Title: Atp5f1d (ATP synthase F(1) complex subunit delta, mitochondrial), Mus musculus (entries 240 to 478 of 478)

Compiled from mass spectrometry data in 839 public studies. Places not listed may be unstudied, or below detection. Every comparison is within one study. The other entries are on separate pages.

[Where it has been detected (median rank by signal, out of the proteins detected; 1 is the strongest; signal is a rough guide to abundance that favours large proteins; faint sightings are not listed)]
  activated B cells: #1500 of 7800 (2 studies, 1200 to 1800)
  4-cell embryo: #700 of 1700 (4 studies, 630 to 730)
  γδT17 cells: #1300 of 6100 (1 study)
  fibroblasts: #1400 of 6400 (2 studies, 580 to 2200)
  neocortex: #1300 of 5100 (1 study)
  glomerular endothelial cells: #1100 of 4000 (1 study)
  spermatogonia: #1400 of 5900 (2 studies, 810 to 2000)
  2-cell embryo: #790 of 1800 (2 studies, 760 to 820)
  epididymal white adipose tissue: #1300 of 4600 (4 studies, 190 to 3400)
  AML cells: #1400 of 5600 (1 study)
  preCFU-E bone marrow progenitors: #1200 of 4400 (1 study)
  prefrontal cortex: #1300 of 5100 (3 studies, 760 to 1800)
  forebrain excitatory neurons: #1300 of 4700 (1 study)
  saliva: #980 of 2700 (1 study)
  podocytes: #1100 of 3500 (1 study)
  cerebral microvessels: #910 of 2300 (1 study)
  spermatocytes: #1600 of 7000 (1 study)
  cortical astrocytes: #660 of 1200 (1 study)
  visceral adipose tissue: #1500 of 6300 (2 studies, 960 to 2100)
  lymph node fibroblastic reticular cells: #1000 of 2800 (1 study)
  gonadal white adipose tissue: #630 of 1000 (1 study)
  retinal progenitor cells: #1300 of 4700 (1 study)
  Th17 cells: #1300 of 4600 (2 studies, 600 to 2000)
  forepaw: #1200 of 3500 (1 study)
  tail tendon: #960 of 2300 (1 study)
  subcutaneous adipose tissue: #1600 of 6200 (2 studies, 1100 to 2000)
  immortalized macrophages: #1200 of 3400 (2 studies, 900 to 1500)
  bone marrow monocytes: #1300 of 4100 (1 study)
  MEF cells: #1500 of 5100 (1 study)
  head: #1600 of 5800 (1 study)
  B cells: #1400 of 4700 (2 studies)
  1-cell embryo: #930 of 2000 (2 studies, 620 to 1200)
  middle cerebral artery: #680 of 1100 (1 study)
  thoracic aorta: #1400 of 4400 (2 studies, 540 to 2200)
  lens: #1200 of 3100 (2 studies, 840 to 1500)
  activated splenocytes: #1600 of 5000 (1 study)
  lung tumor: #1600 of 5000 (2 studies, 1400 to 1800)
  pericytes: #1600 of 5000 (1 study)
  lung tumor-derived cells: #1000 of 2000 (1 study)
  ventral tegmental area: #1300 of 3200 (1 study)
  skin fibroblasts: #1700 of 5400 (1 study)
  submandibular gland: #1500 of 3900 (1 study)
  blood basophils: #1500 of 3700 (1 study)
  tenocytes: #2000 of 6200 (1 study)
  cecal contents (microbial community with Mus musculus): #1100 of 1800 (1 study)
  superior mesenteric artery: #1300 of 2400 (1 study)
  natural killer cells: #1800 of 4600 (2 studies, 470 to 3200)
  KP-1 cells: #1600 of 3600 (1 study)
  sublingual gland: #1700 of 3900 (1 study)
  liver sinusoidal endothelial cells: #2200 of 6500 (1 study)
  pulmonary artery smooth muscle cells: #1300 of 2200 (1 study)
  hippocampal slice culture: #1200 of 1800 (1 study)
  bone marrow neutrophils: #1800 of 3700 (2 studies, 1100 to 2400)
  TtT/GF cells: #1300 of 2000 (1 study)
  T-cell blasts: #1900 of 4100 (1 study)
  cultured hippocampal neurons: #1900 of 4400 (1 study)
  spinal cord neural stem cells: #2100 of 5400 (1 study)
  lung neutrophils: #1900 of 4000 (2 studies, 1500 to 2200)
  CGR8 cells: #2300 of 6000 (1 study)
  preMegE bone marrow progenitors: #1900 of 4200 (1 study)
  KPK cells: #1800 of 3700 (1 study)
  reticulocytes: #1500 of 2500 (1 study)
  alveolar type 2 cells: #1900 of 3700 (1 study)
  induced regulatory T cells: #2000 of 3800 (1 study)
  synovial fluid cells: #1900 of 3100 (1 study)
  lung fibroblasts: #2800 of 7100 (1 study)
  spleen B cells: #2600 of 5900 (2 studies, 2500 to 2700)
  spinal cord stem cell cultures: #2400 of 4900 (1 study)
  nucleus pulposus: #2400 of 4300 (1 study)
  lymph node T cells: #3100 of 7000 (1 study)
  B16-F10 cells: #3200 of 7400 (1 study)
  pancreatic cancer organoids: #2700 of 5100 (1 study)
  embryo head: #3800 of 7400 (1 study)
  LLC cells: #3300 of 5500 (1 study)
  colon (Mus musculus with Citrobacter rodentium): #3200 of 4700 (1 study)
  mini-oocytes: #4200 of 6000 (1 study)

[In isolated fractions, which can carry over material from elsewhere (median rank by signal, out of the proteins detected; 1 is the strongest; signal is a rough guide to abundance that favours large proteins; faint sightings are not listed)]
  inferior colliculus, synaptosome-enriched P2 fraction: #21 of 4700 (1 study)
  brain, peptide fraction (molecular weight cut-off filtrate): #10 of 630 (1 study)
  cortical neuron soma, soma: #41 of 5800 (1 study)
  hippocampus, synaptic membranes: #46 of 2900 (1 study)
  small intestinal epithelial cells, membranes: #70 of 6400 (1 study)
  skeletal muscle, soluble fraction: #55 of 3100 (1 study)
  prefrontal cortex, synaptic membranes: #62 of 3100 (1 study)
  cerebellum, synaptic membranes: #63 of 3000 (1 study)
  cortical neuron neurites, neurites: #110 of 4500 (1 study)
  RAW264.7 cells, extracellular vesicles: #52 of 930 (1 study)
  liver, membranes: #110 of 3500 (1 study)
  heart, membranes: #140 of 3800 (2 studies, 14 to 260)
  heart, mitochondria: #68 of 860 (14 studies, middle half 27 to 92)
  striatum, synaptic membranes: #110 of 2400 (1 study)
  skeletal muscle, mitochondria: #62 of 680 (2 studies, 12 to 110)
  bone marrow, membranes: #220 of 8500 (1 study)
  hepatic stellate cells, membranes: #150 of 3900 (1 study)
  sciatic nerve, myelin: #82 of 1000 (1 study)
  hippocampus, synaptosomes: #180 of 4800 (5 studies, 65 to 730)
  liver, extracellular matrix: #140 of 2800 (1 study)
  primary hepatocytes, culture medium: #160 of 2900 (1 study)
  striatum, synaptosomes: #190 of 4300 (2 studies, 87 to 300)
  striatum, synaptic mitochondria: #100 of 1000 (1 study)
  brain, mitochondria: #160 of 2400 (3 studies, 41 to 180)
  gonadal white adipocytes, culture medium: #280 of 6900 (1 study)
  liver, mitochondria: #150 of 1800 (8 studies, middle half 92 to 200)
  kidney tubular epithelial cells, mitochondria: #140 of 1400 (1 study)
  retina photoreceptor segments, photoreceptor segments: #220 of 3000 (1 study)
  kidney, mitochondria: #140 of 1100 (2 studies, 130 to 150)
  Matrigel, extracellular matrix: #88 of 460 (1 study)
  dental epithelium, cytoplasm: #120 of 790 (1 study)
  brain microvessels, microvascular fragments: #410 of 9100 (1 study)
  brown adipocytes, mitochondria: #240 of 3200 (1 study)
  hippocampus, P2 membrane fraction: #250 of 2900 (1 study)
  striatum synaptosomes, synaptosomes: #240 of 2500 (1 study)
  brain, membranes: #240 of 2300 (2 studies, 150 to 320)
  Neuro-2a cells, soluble fraction: #180 of 1300 (1 study)
  embryonic stem cells, nucleus: #410 of 6700 (1 study)
  retina, membranes: #330 of 4200 (1 study)
  cerebral cortex, synaptosomes: #410 of 6400 (2 studies, 230 to 590)
  brain and spinal cord, myelin: #340 of 4400 (1 study)
  C2C12 cells, cytoplasm: #430 of 6900 (1 study)
  synaptosomes: #250 of 2300 (2 studies, 220 to 290)
  GT1-7 cells, light organelle pellet: #320 of 3500 (1 study)
  brain, myelin: #190 of 1100 (2 studies, 130 to 240)
  brown adipose tissue, mitochondria: #180 of 1000 (5 studies, 160 to 500)
  dental epithelium, nucleus: #250 of 2000 (1 study)
  intestinal organoids, mitochondria: #310 of 2700 (1 study)
  tail tendon, soluble fraction: #320 of 2600 (1 study)
  splenic dendritic cells, intracellular compartment: #260 of 1500 (1 study)
  kidney, nuclear extract: #580 of 7200 (1 study)
  GT1-7 cells, mitochondria: #440 of 3400 (1 study)
  frontal cortex, synaptosomes: #410 of 3000 (1 study)
  RAW264.7 cells, phagosomes: #400 of 2800 (1 study)
  cerebellar neurons, axons: #270 of 1100 (1 study)
  stem cells, chromatin: #540 of 4300 (1 study)
  skeletal muscle, cytosol: #330 of 1500 (1 study)
  brain, nucleus: #480 of 3100 (1 study)
  neocortex, 80S ribosomes: #440 of 2200 (1 study)
  cortical neurons, axons: #320 of 1100 (1 study)
  neocortex, polysomes: #430 of 2000 (1 study)
  liver, nuclear extract: #790 of 6500 (1 study)
  skeletal muscle, insoluble fraction: #420 of 1800 (1 study)
  small intestinal epithelial cells, cytosol: #700 of 4900 (1 study)
  cerebral cortex, synaptoneurosomes: #480 of 2300 (1 study)
  embryonic stem cells, nuclear extract: #640 of 3800 (1 study)
  cerebral cortex, cytosol: #1100 of 8200 (1 study)
  iKras PDAC cells, OOPS organic phase: #660 of 2600 (1 study)
  C2C12 cells, nucleus: #980 of 5800 (1 study)
  E0771 LM2 cells, plasma membrane: #920 of 3300 (1 study)
  lung, nuclear extract: #2000 of 7400 (1 study)

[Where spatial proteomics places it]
  mitochondrion: cortical neurons, kidney, liver, tibialis anterior muscle, E14TG2a cells, RAW264.7 cells

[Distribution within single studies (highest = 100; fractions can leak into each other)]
  heart mitochondria 100, liver mitochondria 83, kidney mitochondria 59, brown adipose tissue mitochondria 14
  heart 100, cerebellum 55, telencephalon 48, kidney 48, down to lung 23
  kidney 100, lung 46, thymus 26, spleen 14
  skeletal muscle 100, muscle-tendon junction 95, tendon 46
  BV-2 cells 100, microglia 98, cultured microglia 34
  heart 100, skeletal muscle 35, kidney 31, liver 22, down to spleen 1
  dorsal spinal cord 100, dorsal root ganglion 54, sciatic nerve 44, paw skin 25
  fractions of 4T1 cells: blebbisomes 100, motile vesicles 75, 2800 g pellet 39, large extracellular vesicles 15, down to small extracellular vesicles 1

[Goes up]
  activated vs naive — primary B cells from mouse lymph nodes — 6.4-fold (n=3)
  anti-CD40 (40 h) vs naive — B cells purified from lymph nodes of adult C57BL/6 mice — 2.2-fold (n=3)
  anti-IgM (40 h) vs naive — B cells purified from lymph nodes of adult C57BL/6 mice — 2.3-fold (n=3)
  anti-IgM + anti-CD40 (40 h) vs naive — B cells purified from lymph nodes of adult C57BL/6 mice — 2.2-fold (n=3)
  anti-IgM + anti-CD40 + IL-4 (40 h) vs naive — B cells purified from lymph nodes of adult C57BL/6 mice — 1.9-fold (n=3)
  anti-IgM + IL-4 (40 h) vs naive — B cells purified from lymph nodes of adult C57BL/6 mice — 1.8-fold (n=3)
  midostaurin (100 nM, 24 h) vs untreated — subcellular fractions of mouse Ba/F3 cells expressing FLT3-ITD in the juxtamembrane domain — 2.6-fold (n=3)
  voluntary wheel running vs sedentary, female mice at ZT16 — biceps femoris muscle of young mice — 1.7-fold (n=3)
  blastocyst vs full-grown oocyte — blastocysts from C57BL/6J female x PWK/PhJ male mice, cultured in vitro from 8-cell embryos vs full-grown oocytes of C57BL/6J female mice — 3.7-fold (n=2)
  4 weeks vs 1 week of age — brain of C57BL/6J mice — 2.5-fold (n=9)
  cold (6 °C) for 3 days vs thermoneutrality (30 °C) — crude mitochondrial fraction from brown adipose tissue of adult mice — 1.8-fold (n=3)
  cold (6 °C) for 7 days vs thermoneutrality (30 °C) — crude mitochondrial fraction from brown adipose tissue of adult mice — 1.9-fold (n=3)
  CYLD-deficient vs wild-type, day 3 of reprogramming — mouse embryonic fibroblasts and early iPSC colonies during reprogramming with Yamanaka factors — 2.5-fold (n=3)
  day 3 vs day 0 of reprogramming, CYLD-deficient — mouse embryonic fibroblasts and early iPSC colonies during reprogramming with Yamanaka factors — 1.7-fold (n=3)
  catalytic-mutant LSD1 (A540E/K662A) rescue vs Lsd1 knockout — mouse CCE embryonic stem cells — 1.4-fold (n=4)
  COX10 knockout vs wild type — gastrocnemius muscle of adult male mice — 1.6-fold (n=3)
  Mterf4 knockout vs control — Percoll-purified mitochondria from hearts of mice — 1.6-fold (n=4)
  Ant1 knockout vs wild type — hearts of C57BL/6J mice — 2-fold (n=3)
  high-fat diet-induced obesity vs chow-fed control — inguinal white adipose tissue of adult male C57BL/6J mice — 2.3-fold (n=5)
  4 weeks vs 1 week of age — kidney of C57BL/6J mice — 2.9-fold (n=10)
  NPLC0393 vs no NPLC0393, both with CCl4 — liver of male C57BL/6 mice — 4.1-fold (n=3)
  4 weeks vs 1 week of age — liver of C57BL/6J mice — 1.6-fold (n=10)
  liver-specific Lonp1 knockout vs wild type — liver of mice — 1.5-fold (n=3)
  cold (5 °C) vs thermoneutral (30 °C), 3 weeks — subcutaneous white adipose tissue of male C57BL/6J mice — 2.1-fold (n=5)
  smooth muscle-specific LRP1 knockout vs wild type — superior mesenteric artery of 14-week-old mice — 6.6-fold (n=4)

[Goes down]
  Lactobacillus reuteri lysate vs untreated, day 8 of differentiation — 3T3-L1 adipocytes differentiated in culture — 1.9-fold (n=4)
  Compound 27 Elovl1 inhibitor (7 days) vs vehicle — membrane fraction of bone marrow cells from INR leukemic mice co-cultured with bone marrow endothelial cells — 2-fold (n=3)
  sorafenib vs DMSO — C2C12 mouse myotubes — 1.6-fold (n=3)
  wild-type C. rodentium-attached cells (6 dpi) vs uninfected — EpCAM+ colonic epithelial cells sorted from distal colon of C57BL/6 mice — 1.4-fold (n=3)
  CRM12 C. rodentium-attached cells (6 dpi) vs uninfected — EpCAM+ colonic epithelial cells sorted from distal colon of C57BL/6 mice — 1.3-fold (n=3)
  Usp30 knockout vs wild type, IL-2 maintained — in vitro activated cytotoxic T lymphocytes from mouse, maintained in IL-2 — 2.5-fold (n=4)
  Usp30 knockout vs wild type, both restimulated with anti-CD3 for 4.5 h — in vitro activated cytotoxic T lymphocytes from mouse, maintained in IL-2 — 3-fold (n=4)
  Usp30 knockout vs wild type, both restimulated with anti-CD3 for 4.5 h plus cycloheximide — in vitro activated cytotoxic T lymphocytes from mouse, maintained in IL-2 — 3-fold (n=4)
  heterozygous Chchd10 mutant knock-in vs wild type — heart tissue of mice — 2-fold (n=4)
  Rbm20 P635L knock-in vs wild type — NP-40 soluble fraction of left ventricles of 14-17 week old mice — 1.4-fold (n=6)
  Rbm20 R636Q knock-in vs wild type — NP-40 soluble fraction of left ventricles of 14-17 week old mice — 1.9-fold (n=6)
  Pam3CSK4 (100 ng/mL, 6 h) vs untreated — immortalized bone-marrow-derived macrophages from mice — 1.6-fold (n=3)
  Pam3CSK4 priming then transfected Kdo2-lipid A vs untreated — immortalized bone-marrow-derived macrophages from mice — 1.6-fold (n=3)
  Pam3CSK4 priming then transfected lipid IVa vs untreated — immortalized bone-marrow-derived macrophages from mice — 2.2-fold (n=3)
  unilateral ureteral obstruction vs sham operation — kidney of adult mice — 3.6-fold (n=5)
  DEN-induced tumor vs nontumor tissue of DEN-treated mice — mitochondria isolated from liver of adult C3H/HeJ mice — 1.9-fold (n=9)
  Apc/Smad4 intestinal cancer cachexia vs wild-type littermates, males — liver of C57BL/6N-background mice — 1.4-fold (n=2)
  SEKI melanoma xenograft cachexia vs tumour-free controls, females — liver of BALB/c nude mice — 1.5-fold (n=2)
  Fbxl4 knockout vs wild type — liver of 1-year-old mice — 2.2-fold (n=3)
  hepatocyte Tsc1 knockout with RagA GTP vs wild type — livers of adult female mice after 24 h fasting — 1.3-fold (n=4)
  postnatal day 5 vs day 2 — oocytes isolated from mouse ovaries — 1.6-fold (n=6)
  cerulein-induced acute pancreatitis vs sham — pancreas of mice — 2-fold (n=6)
  IFN-γ activation vs resting — phagosomes isolated from RAW264.7 mouse macrophages — 2.2-fold (n=3)
  Pkp2 conditional knockout vs control — right ventricle of mice — 1.5-fold (n=5)
  zileuton vs vehicle gel, both with imiquimod — back skin of adult mice — 1.7-fold (n=6)
  high-fat diet in low responders vs control diet — visceral white adipose tissue of adult male C57BL/6 mice — 1.8-fold (n=6)

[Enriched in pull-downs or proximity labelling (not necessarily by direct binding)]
  Twinkle-K320E-APEX2 vs empty vector — APEX2 proximity-labelling streptavidin pull-downs from mouse C2C12 myoblasts — quantified only in K320E-APEX2 (n=3)
  doxycycline-induced V2 complementation vs no doxycycline — BiCAP GFP-trap pull-downs of FAM134B1-Venus fragment complexes from C2C12 myotubes — 5.1-fold (n=4)
  FAM134B1/FAM134B2 complex pull-down vs uninduced control — BiCAP GFP-trap pull-downs of FAM134B1-Venus fragment complexes from C2C12 myotubes — 5.7-fold (n=4)
  CD3ζ-OST pull-down vs untagged control, both stimulated with N4 for 30 s — Strep-Tactin pull-downs from short-term expanded OT-I CD8+ T cells of mice — 2.9-fold (n=3)
  cilia-targeted BioID2 vs BioID2 alone, both wild type — streptavidin pull-downs from biotin-labelled mouse IMCD3 cells — 2.5-fold (n=6, technical repeats)
  HA-FLAG-CCNF pull-down vs HA-FLAG-TBC1D7 pull-down — anti-HA pull-downs from mouse N2a cells stably expressing HA-FLAG-tagged proteins — 3.1-fold (n=3)
  SSBP1 antibody vs PABPC1 antibody — antibody-guided proximity-labeling pull-downs from mouse RAW264.7 macrophage cells — 2.6-fold (n=3)
  5' triphosphate ssRNA vs 5' hydroxyl ssRNA — nucleic acid affinity pull-downs from lysates of mouse RAW 264.7 macrophages — 24-fold (n=4)
  B2 SINE 5' fragment RNA pull-down vs biotin-only pull-down — sciatic nerve axoplasm of mice, pulled down with biotinylated RNA — 3.9-fold (n=3)
  B2 SINE 3' fragment RNA pull-down vs biotin-only pull-down — sciatic nerve axoplasm of mice, pulled down with biotinylated RNA — 3-fold (n=3)
  FLAG knock-in pull-down vs control pull-down — anti-FLAG pull-downs from testis of adult mice — quantified only in FLAG knock-in (n=2)

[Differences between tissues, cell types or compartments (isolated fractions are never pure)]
  MoVes vs small EVs — extracellular vesicles from mouse 4T1 breast cancer cells — 360-fold higher (n=3)
  MoVes vs large EVs — extracellular vesicles from mouse 4T1 breast cancer cells — 4.2-fold higher (n=3)
  isolated brain endothelial cells vs full brain tissue — Mus musculus — 2.5-fold lower (n=4)
  dorsal spinal cord vs dorsal root ganglia — Mus musculus — 1.9-fold higher (n=6)
  heart vs brown adipose tissue — Mus musculus mitochondria — 7.8-fold higher (n=5)
  heart vs skeletal muscle — Mus musculus — 2.6-fold higher (n=4)
  kidney vs brain — Mus musculus — 1.4-fold higher (n=2)
  kidney vs liver, ZT7 — Mus musculus nuclear extract — 3.6-fold higher (n=3)
  abscess vs cortex, 4 days post infection — Mus musculus — 2.1-fold lower (n=3)
  pericentric heterochromatin vs whole nuclei, liver — Mus musculus liver — 13-fold lower (n=3)
  lung vs kidney — Mus musculus — 2.4-fold lower (n=3)
  lung vs liver, ZT7 — Mus musculus nuclear extract — 1.9-fold higher (n=3)
  lung vs liver, ZT10 — Mus musculus nuclear extract — 3.8-fold lower (n=3)
  pDC vs cDC2 — Mus musculus — 7.6-fold higher (n=4)
  outer nuclear layer vs photoreceptor segments, in control mice — Mus musculus — 8.9-fold lower (n=6)
  right atrium vs right ventricle — heart tissue of mice — 4.1-fold lower (n=3)
  epithelial cell-enriched fraction vs whole jejunum tissue — Mus musculus — 1.8-fold higher (n=9)
  exosomes vs parental cell lysate — Mus musculus T-cell blasts — quantified only in CD8 T cells (n=3)
  tendon vs central muscle — soleus muscle of mice, dissected into parts — 2.2-fold lower (n=4)
  tendon vs muscle-tendon junction — soleus muscle of mice, dissected into parts — 2.2-fold lower (n=4)
  thymus vs spleen — Mus musculus — 1.7-fold higher (n=3)